Title: Biotinidase (BTD) in Canis lupus

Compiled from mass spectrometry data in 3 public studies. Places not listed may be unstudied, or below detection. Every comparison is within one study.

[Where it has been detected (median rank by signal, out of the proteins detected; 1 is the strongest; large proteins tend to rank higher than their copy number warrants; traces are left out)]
cerebrospinal fluid — #180 of 1000 (1 study)
blood plasma — #150 of 220 (1 study)
endothelial colony-forming cells — #2500 of 7200 (1 study)

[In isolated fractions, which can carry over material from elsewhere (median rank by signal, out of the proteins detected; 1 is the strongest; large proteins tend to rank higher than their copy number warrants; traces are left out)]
cerebrospinal fluid, SEC fraction 5 — #200 of 1200 (1 study)
cerebrospinal fluid, depleted of abundant proteins — #220 of 1100 (1 study)

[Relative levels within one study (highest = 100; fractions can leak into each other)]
fractions of cerebrospinal fluid: whole 100, depleted of abundant proteins 66, SEC fraction 5 58, SEC fraction 4 12, down to extracellular vesicles 11

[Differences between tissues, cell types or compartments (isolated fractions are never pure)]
pooled cerebrospinal fluid from dogs | SEC fraction 3 (EV-enriched) vs intact CSF | 8.3-fold lower (n=3)
pooled cerebrospinal fluid from dogs | SEC fraction 3 vs SEC fraction 5 | 6.1-fold lower (n=3)